Title: Alcohol dehydrogenase class-3 (ADH5) in Homo sapiens (entries 1 to 242 of 1213)

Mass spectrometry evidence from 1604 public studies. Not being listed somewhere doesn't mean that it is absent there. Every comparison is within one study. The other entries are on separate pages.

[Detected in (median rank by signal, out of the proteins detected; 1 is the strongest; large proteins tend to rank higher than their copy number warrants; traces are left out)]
• telencephalic organoids — rank 50 of 5900 (1 study)
• prostate cancer organoids — rank 84 of 7100 (1 study)
• gingival fibroblasts (Homo sapiens with Human alphaherpesvirus 1) — rank 86 of 5200 (1 study)
• iPSC-derived retinal pigment epithelium — rank 120 of 7600 (1 study)
• dermal interstitial fluid — rank 55 of 1300 (1 study)
• thoracic aorta — rank 140 of 6800 (1 study)
• hepatocyte spheroids — rank 98 of 3200 (3 studies, 88 to 260)
• differentiated neural progenitor cells — rank 140 of 5900 (1 study)
• cancer-associated fibroblasts — rank 160 of 6700 (2 studies, 81 to 250)
• double-positive cells — rank 160 of 5800 (1 study)
• iPSC-derived dopaminergic neurons — rank 200 of 8800 (1 study)
• brainstem — rank 150 of 4000 (1 study)
• neural stem cells — rank 220 of 8400 (2 studies, 160 to 270)
• osteoblasts — rank 200 of 7100 (1 study)
• HFFF2 cells — rank 210 of 6700 (1 study)
• cartilage chondrocytes — rank 140 of 3100 (1 study)
• prostate tumor orthograft (Homo sapiens with Mus musculus) — rank 140 of 3000 (1 study)
• olfactory mucosa — rank 150 of 3300 (1 study)
• stem cell-derived cerebral organoids — rank 190 of 5600 (1 study)
• fibroblasts (Homo sapiens with human cytomegalovirus) — rank 210 of 6600 (1 study)
• coronary artery smooth muscle cells — rank 170 of 4000 (1 study)
• iPSC-derived midbrain dopaminergic neurons — rank 230 of 6800 (2 studies, 210 to 240)
• hepatocytes — rank 160 of 3500 (7 studies, 130 to 350)
• olfactory bulb — rank 150 of 3000 (2 studies, 83 to 220)
• nasal epithelium ALI culture — rank 180 of 4300 (1 study)
• lentoid bodies — rank 260 of 8700 (1 study)
• placenta barrier model — rank 240 of 7000 (1 study)
• ovary — rank 170 of 3600 (2 studies, 150 to 190)
• pericytes — rank 230 of 6500 (1 study)
• neurons — rank 220 of 5800 (1 study)
• ovarian tumor — rank 250 of 7300 (3 studies, 250 to 660)
• colon submucosa/wall — rank 160 of 3000 (1 study)
• MRC-5 cells (Homo sapiens with Simian adenovirus Y25 with Severe acute respiratory syndrome coronavirus 2) — rank 230 of 5900 (1 study)
• nasal epithelium ALI culture (Homo sapiens with Severe acute respiratory syndrome coronavirus 2) — rank 200 of 4300 (1 study)
• HFFF-TERT fibroblasts (Homo sapiens with human cytomegalovirus) — rank 230 of 5800 (1 study)
• infrarenal aorta — rank 150 of 2300 (1 study)
• pancreatic duct-like organoids — rank 220 of 5200 (2 studies, 160 to 280)
• left ventricle — rank 220 of 5000 (5 studies, 170 to 420)
• kidney cortex — rank 210 of 4600 (2 studies, 170 to 260)
• naive T cells — rank 230 of 5400 (1 study)
• choroid plexus organoids — rank 250 of 6300 (1 study)
• HepAD38 cells — rank 210 of 4400 (1 study)
• retina — rank 200 of 4100 (2 studies, 190 to 220)
• MUTZ-3 cells — rank 210 of 4200 (1 study)
• cultured adipocytes — rank 250 of 6000 (1 study)
• femoral artery — rank 200 of 3600 (1 study)
• iPSC-derived astrocytes (Homo sapiens with JC polyomavirus) — rank 280 of 7600 (1 study)
• pluripotent stem cells — rank 250 of 5600 (1 study)
• liver — rank 230 of 4700 (21 studies, middle half 170 to 400)
• metastatic pancreatic ductal adenocarcinoma tumor — rank 280 of 7000 (1 study)
• 1321N1 cells — rank 350 of 11000 (1 study)
• Huh7 cells (Homo sapiens with SARS coronavirus) — rank 270 of 6500 (1 study)
• HFFF-TERT fibroblasts — rank 280 of 6900 (2 studies, 250 to 310)
• iPSC-derived neurons — rank 280 of 6800 (6 studies, 180 to 350)
• fibroblasts (Homo sapiens with Murine respirovirus) — rank 300 of 7300 (1 study)
• stem cell-derived cardiomyocyte aggregates — rank 220 of 4000 (1 study)
• mesangial cells — rank 290 of 6800 (1 study)
• HFFF-TERT fibroblasts (Homo sapiens with Vaccinia virus) — rank 300 of 6900 (2 studies, 280 to 310)
• mammary epithelial and breast cancer cell lines — rank 240 of 4300 (1 study)
• ALL-SIL cells — rank 210 of 3300 (1 study)
• memory T cells — rank 270 of 5500 (1 study)
• cerebral organoids — rank 270 of 5400 (9 studies, middle half 240 to 380)
• iPSC-derived midbrain progenitor cells — rank 300 of 6700 (1 study)
• 293T cells (Homo sapiens with Severe acute respiratory syndrome coronavirus 2) — rank 320 of 7600 (1 study)
• colon goblet cells — rank 300 of 6800 (1 study)
• adipose tissue mast cells — rank 200 of 3000 (1 study)
• CD4+CCR6+ T cells — rank 270 of 5000 (1 study)
• HepG2 cells — rank 290 of 5800 (21 studies, middle half 220 to 400)
• kidney tubulointerstitium — rank 320 of 6800 (1 study)
• dental pulp stem cells — rank 250 of 4400 (1 study)
• tumor — rank 300 of 6200 (1 study)
• ReN-derived astrocytes — rank 190 of 2300 (1 study)
• limbal epithelial stem cells — rank 250 of 4100 (1 study)
• left atrium — rank 280 of 5300 (1 study)
• medulla oblongata — rank 210 of 2900 (1 study)
• liver metastasis — rank 330 of 7000 (1 study)
• colon mucosa — rank 240 of 3700 (4 studies, 210 to 420)
• pericytes (Homo sapiens with Human immunodeficiency virus 1 with Severe acute respiratory syndrome coronavirus 2) — rank 320 of 6500 (1 study)
• midbrain organoids — rank 260 of 4400 (2 studies, 230 to 300)
• Huh7 cells (Homo sapiens with MERS coronavirus) — rank 330 of 6900 (1 study)
• OKF6/TERT1 cells — rank 260 of 4100 (1 study)
• pericytes (Homo sapiens with Severe acute respiratory syndrome coronavirus 2) — rank 320 of 6500 (1 study)
• LS180 cells — rank 410 of 11000 (1 study)
• PEER cells — rank 230 of 3400 (1 study)
• A-498 cells — rank 290 of 5300 (2 studies, 280 to 300)
• sperm — rank 200 of 2600 (9 studies, middle half 150 to 390)
• skin mast cells — rank 220 of 2900 (1 study)
• neuroepithelial stem cells — rank 230 of 3200 (1 study)
• iPSC-derived podocytes — rank 240 of 3400 (1 study)
• iPSC-derived neuronal cells — rank 360 of 7600 (1 study)
• brown adipocytes — rank 230 of 3100 (1 study)
• skin fibroblasts — rank 260 of 3900 (10 studies, middle half 220 to 310)
• SK-N-SH cells (Homo sapiens with Severe acute respiratory syndrome coronavirus 2) — rank 280 of 4600 (1 study)
• neural stem cell spheroids — rank 210 of 2600 (1 study)
• articular chondrocytes — rank 260 of 4000 (2 studies)
• retinal pigment epithelium — rank 350 of 7100 (1 study)
• primary hepatocytes — rank 290 of 4900 (3 studies, 160 to 310)
• MRC-5 cells — rank 250 of 3500 (3 studies, 200 to 250)
• kidney tubular epithelial cells — rank 400 of 9200 (1 study)
• dermal fibroblasts — rank 300 of 5300 (10 studies, middle half 180 to 830)
• Huh7 cells (Homo sapiens with Severe acute respiratory syndrome coronavirus 2) — rank 320 of 5900 (2 studies, 200 to 450)
• prostate — rank 210 of 2500 (5 studies, 93 to 360)
• MOLT-4 cells — rank 320 of 5600 (2 studies, 220 to 420)
• HEK293A cells — rank 280 of 4400 (1 study)
• giant cell tumor of bone cells — rank 360 of 7000 (1 study)
• lymph node perfusate — rank 160 of 1500 (1 study)
• induced neurons — rank 330 of 5900 (5 studies, 120 to 610)
• SW1990 cells — rank 360 of 7000 (1 study)
• cortical organoids — rank 300 of 4800 (5 studies, 170 to 850)
• renal proximal tubular epithelial cells — rank 380 of 7500 (1 study)
• skin tumor — rank 260 of 3500 (2 studies, 160 to 360)
• N/TERT keratinocytes — rank 300 of 4700 (1 study)
• HD-MB03 cells — rank 290 of 4300 (2 studies)
• H9 embryonic stem cells — rank 300 of 4600 (1 study)
• patient-derived glioblastoma cells — rank 280 of 4100 (1 study)
• CD34+ hematopoietic stem/progenitor cells — rank 370 of 7000 (1 study)
• aortic smooth muscle cells — rank 320 of 5300 (1 study)
• low-grade serous ovarian carcinoma cell lines — rank 330 of 5500 (1 study)
• anterior lens capsule — rank 330 of 5500 (1 study)
• WI-38 cells — rank 230 of 2500 (1 study)
• skeletal muscle myotubes — rank 260 of 3400 (2 studies, 120 to 410)
• HFFF-TERT fibroblasts (Homo sapiens with Human betaherpesvirus 5) — rank 380 of 7000 (2 studies, 370 to 390)
• endometrium — rank 280 of 4000 (1 study)
• trophectoderm-like cells — rank 430 of 8600 (1 study)
• subcutaneous adipose tissue — rank 260 of 3100 (4 studies, 110 to 570)
• LS174T cells — rank 320 of 4700 (2 studies, 160 to 480)
• renal proximal tubular epithelial cells (Homo sapiens with BK polyomavirus) — rank 400 of 7500 (1 study)
• tumor pericytes — rank 350 of 5600 (1 study)
• right ventricle myocardium — rank 240 of 2600 (1 study)
• osteosarcoma cells — rank 390 of 7100 (1 study)
• articular cartilage — rank 290 of 3800 (2 studies, 270 to 310)
• testicular peritubular cells — rank 240 of 2600 (2 studies, 230 to 240)
• tumor interstitial fluid — rank 180 of 1400 (2 studies, 110 to 240)
• adipocytes — rank 290 of 3700 (2 studies, 270 to 310)
• visceral adipose tissue — rank 230 of 2300 (3 studies, 91 to 250)
• T-ALL cells — rank 330 of 4800 (2 studies, 330 to 340)
• AML cells — rank 380 of 6000 (3 studies, 300 to 590)
• iPSC-derived myoblasts — rank 370 of 5700 (1 study)
• SKOV3-IP1 cells — rank 390 of 6300 (1 study)
• AC16 cells (Homo sapiens with Severe acute respiratory syndrome coronavirus 2) — rank 320 of 4400 (1 study)
• Hs68 cells — rank 170 of 1200 (1 study)
• transplanted colon organoids — rank 340 of 4700 (1 study)
• A673 cells — rank 380 of 5900 (2 studies, 300 to 470)
• bone marrow mesenchymal progenitor cells — rank 290 of 3500 (1 study)
• pluripotent stem cell-derived neurons — rank 320 of 4100 (1 study)
• meibomian gland carcinoma cells — rank 310 of 3800 (1 study)
• synovial membrane — rank 420 of 7000 (1 study)
• SU-DIPGXIII cells — rank 260 of 2600 (1 study)
• appendix — rank 230 of 2000 (1 study)
• gastric tumor stroma — rank 200 of 1500 (1 study)
• left ventricle myocardium — rank 260 of 2700 (2 studies, 200 to 330)
• breast — rank 260 of 2600 (5 studies, 250 to 640)
• iPSC-derived cardiac cells — rank 420 of 6800 (1 study)
• Kasumi-1 cells — rank 340 of 4500 (3 studies, 310 to 490)
• iPSC-derived cardiomyocytes — rank 350 of 4600 (8 studies, middle half 300 to 640)
• NT2-D1 cells — rank 350 of 4800 (1 study)
• mobilized peripheral blood CD34+ cells — rank 460 of 8300 (1 study)
• HK-2 cells (Homo sapiens with Severe acute respiratory syndrome coronavirus 2) — rank 340 of 4300 (1 study)
• WM239A cells — rank 430 of 7200 (1 study)
• ovarian carcinoma — rank 340 of 4400 (1 study)
• colon — rank 340 of 4300 (8 studies, middle half 210 to 460)
• HFFF2 cells (Homo sapiens with Human betaherpesvirus 5) — rank 430 of 6800 (1 study)
• medulloblastoma — rank 460 of 7700 (2 studies, 290 to 630)
• Jurkat cells — rank 380 of 5000 (20 studies, middle half 240 to 540)
• SH-SY5Y cells — rank 450 of 7100 (16 studies, middle half 340 to 620)
• seminal plasma — rank 150 of 780 (1 study)
• heart left ventricle — rank 300 of 3100 (5 studies, 260 to 540)
• brain organoids (Homo sapiens with Oropouche virus) — rank 390 of 5200 (1 study)
• induced pluripotent stem cells — rank 450 of 7000 (20 studies, middle half 320 to 570)
• iPSC-derived neural cells — rank 490 of 8300 (1 study)
• myocardium — rank 290 of 2800 (1 study)
• C3A cells — rank 320 of 3400 (1 study)
• Ishikawa cells — rank 400 of 5400 (2 studies, 380 to 410)
• tear fluid and conjunctival cells — rank 180 of 1100 (1 study)
• urinary bladder — rank 300 of 3100 (2 studies, 200 to 400)
• testis — rank 340 of 3900 (2 studies, 300 to 380)
• keratinocytes — rank 350 of 4100 (6 studies, 120 to 1400)
• carotid atherosclerotic plaque — rank 300 of 3000 (2 studies, 240 to 360)
• Merkel cell carcinoma xenograft tumor (Homo sapiens with Mus musculus) — rank 570 of 11000 (1 study)
• differentiated neurons — rank 310 of 3200 (1 study)
• astrocytes (Homo sapiens with Severe acute respiratory syndrome coronavirus 2) — rank 410 of 5600 (1 study)
• Burkitt lymphoma tumor — rank 390 of 4900 (1 study)
• KM12L4a cells — rank 420 of 5600 (1 study)
• SGBS preadipocytes — rank 280 of 2600 (1 study)
• cultured breast cell line — rank 460 of 6900 (1 study)
• BJ-5ta cells — rank 450 of 6400 (1 study)
• LPS141 cells — rank 460 of 6600 (1 study)
• Caco-2 cells — rank 400 of 4900 (6 studies, 96 to 720)
• kidney organoids — rank 350 of 3800 (2 studies, 340 to 360)
• HPB-ALL cells — rank 320 of 3200 (1 study)
• IMR-90 cells — rank 490 of 7500 (1 study)
• bone marrow stromal cells — rank 300 of 2800 (2 studies, 240 to 360)
• umbilical cord blood — rank 270 of 2200 (1 study)
• U1 cells (Homo sapiens with Human immunodeficiency virus 1) — rank 460 of 6400 (1 study)
• embryonic stem cells — rank 480 of 7100 (6 studies, 200 to 940)
• microglia — rank 490 of 7200 (1 study)
• vestibular schwannoma — rank 130 of 530 (1 study)
• LS1034 cells — rank 510 of 7900 (1 study)
• right atrial appendage — rank 360 of 3900 (1 study)
• anus — rank 290 of 2600 (1 study)
• adrenal medulla — rank 290 of 2400 (1 study)
• LOUCY cells — rank 350 of 3600 (1 study)
• Hs 578T cells — rank 440 of 5600 (2 studies, 400 to 480)
• frontal lobe — rank 320 of 3000 (1 study)
• air-liquid interface bronchial epithelial cultures (Homo sapiens with Rhinovirus C) — rank 260 of 1900 (1 study)
• ChiPS4 cells — rank 360 of 3900 (1 study)
• 3D bone model — rank 340 of 3300 (1 study)
• pancreatic stellate cells — rank 300 of 2600 (2 studies, 200 to 400)
• interventricular septum — rank 440 of 5400 (1 study)
• glioblastoma tumor — rank 330 of 3100 (1 study)
• pancreatic β-like cell spheroids — rank 290 of 2400 (1 study)
• fibroblasts — rank 450 of 5700 (6 studies, 220 to 880)
• seminal vesicle — rank 250 of 1800 (1 study)
• DU145 cells — rank 470 of 6200 (2 studies, 340 to 600)
• dorsolateral prefrontal cortex — rank 320 of 2800 (1 study)
• cardiac organoids — rank 440 of 5200 (2 studies, 340 to 530)
• thymus — rank 330 of 3100 (1 study)
• GAMG cells — rank 510 of 7000 (2 studies, 340 to 680)
• hepatic progenitor cells — rank 360 of 3400 (1 study)
• cytotrophoblast progenitor cells — rank 330 of 2900 (1 study)
• menstrual blood-derived mesenchymal stem cells — rank 220 of 1300 (1 study)
• K562 cells — rank 470 of 5900 (24 studies, middle half 280 to 670)
• iPSC-derived cortical neurons — rank 450 of 5500 (2 studies, 400 to 510)
• endometrial stromal cells — rank 220 of 1300 (1 study)
• hESC-derived organoids — rank 520 of 7200 (1 study)
• teratoma — rank 360 of 3400 (1 study)
• hepatic stellate cells — rank 500 of 6400 (1 study)
• Ewing sarcoma cells — rank 530 of 7300 (1 study)
• cardiac fibroblasts — rank 350 of 3200 (2 studies, 240 to 470)
• leukemic stem/progenitor cells — rank 560 of 7800 (1 study)
• H1299 cells — rank 540 of 7300 (3 studies, 350 to 630)
• chronic lymphocytic leukemia cells — rank 390 of 3800 (3 studies, 240 to 460)
• nasal mucosa — rank 310 of 2400 (2 studies)
• liver spheroids — rank 390 of 3700 (2 studies, 250 to 520)
• SK-MEL-147 cells — rank 570 of 8000 (1 study)
• glioma stem cells — rank 540 of 7000 (3 studies, 530 to 650)
• MCF7 and T47D cells — rank 550 of 7400 (1 study)
• BT-474 cells — rank 490 of 5800 (4 studies, 370 to 900)
• right atrium — rank 470 of 5200 (2 studies, 280 to 650)
• tear fluid — rank 310 of 2400 (7 studies, 150 to 660)
• HaCaT cells (Homo sapiens with Human alphaherpesvirus 1) — rank 490 of 5800 (1 study)
• OV81.2 cells — rank 550 of 7200 (1 study)